Title: PfATP4 inhibitor MMV397264 versus vehicle in Plasmodium falciparum-infected red blood cells

Cultured human red blood cells infected with Plasmodium falciparum 3D7 at the trophozoite stage received 1 µM MMV397264 or DMSO for 5 h, and their pellets were extracted for HILIC LC-MS metabolomics. MMV397264 targets PfATP4, the parasite plasma-membrane pump that expels sodium; its inhibition raises parasite sodium and upsets ion and volume control.

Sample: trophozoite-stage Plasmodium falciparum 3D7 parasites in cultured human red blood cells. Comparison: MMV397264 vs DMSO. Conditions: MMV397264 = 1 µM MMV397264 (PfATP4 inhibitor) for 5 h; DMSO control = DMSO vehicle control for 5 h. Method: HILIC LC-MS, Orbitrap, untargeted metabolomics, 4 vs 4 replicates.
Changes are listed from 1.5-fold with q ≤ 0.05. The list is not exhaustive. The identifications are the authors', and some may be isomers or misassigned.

Of 448 compounds tested, 12 were higher and 26 lower in “MMV397264” than in “DMSO control”.

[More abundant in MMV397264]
name	factor	consistent replicates	q
Dihydroxyacetone phosphate	4.7-fold	4/4	1e-05
O-Acetylhomoserine	2-fold	4/4	0.002
Nicotinic acid	2-fold	4/4	0.001
Cytidine	1.9-fold	4/4	0.0008
Erythrose 4-phosphate	1.9-fold	4/4	0.002
Arg-Phe-Phe-Arg	1.8-fold	4/4	0.004
LPS 18:1	1.8-fold	4/4	0.04
Glycerol 3-phosphate	1.7-fold	4/4	0.0001
gamma-Glutamylcysteine	1.7-fold	4/4	0.003
Phosphoenolpyruvic acid	1.6-fold	4/4	0.002
3-Phosphoglyceric acid	1.6-fold	4/4	0.01
LPS 18:2	1.5-fold	4/4	0.002

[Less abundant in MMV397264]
name	factor	consistent replicates	q
Ala-Pro	17-fold	4/4	1e-08
Aspartylproline	12-fold	4/4	1e-08
Threonyl-Proline	6.9-fold	4/4	2e-06
Pipecolic acid	4.5-fold	4/4	1e-07
Dihydrothymidine	4.2-fold	3/3	3e-06
Sedoheptulose 7-phosphate	3.9-fold	4/4	2e-06
S-Methyl-5-thio-D-ribose 1-phosphate	3.5-fold	4/4	6e-06
1,2-Dihydroxy-5-(methylthio)pent-1-en-3-one	3-fold	4/4	1e-05
4'-Phosphopantothenic acid	2.5-fold	4/4	6e-05
beta-Aspartylglutamic acid	2.5-fold	4/4	1e-05
N-Succinylglutamic acid	2.3-fold	4/4	0.0001
Acetyl phosphate	1.7-fold	4/4	0.002
CMP	1.6-fold	4/4	0.002
S-Adenosylhomocysteine	1.6-fold	4/4	4e-05
2-Oxoglutaric acid	1.6-fold	4/4	3e-05
Glu-Thr	1.6-fold	4/4	0.002
Phosphocholine	1.6-fold	4/4	0.02
PG 34:1	1.6-fold	4/4	0.001
Phosphoethanolamine	1.5-fold	4/4	0.02

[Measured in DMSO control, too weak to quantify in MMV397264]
molecule	replicates detected
Ala-Glu-Glu-His	4/4
Ala-Lys-Lys-Asp	4/4
Asn-Gly-Pro-Pro	4/4
Asn-Leu-Pro-Pro	4/4
Lys-Pro	4/4
Glu-Glu-Pro	4/4
Ala-Gly-Ser	4/4

The deepest drops are in small proline-containing peptides (Ala-Pro, Asp-Pro, Thr-Pro) thought to derive from haemoglobin digestion, together with pipecolic acid and sedoheptulose 7-phosphate. Glycolytic intermediates, dihydroxyacetone phosphate, 3-phosphoglycerate and phosphoenolpyruvate, go up. Peptide names rest on accurate mass only.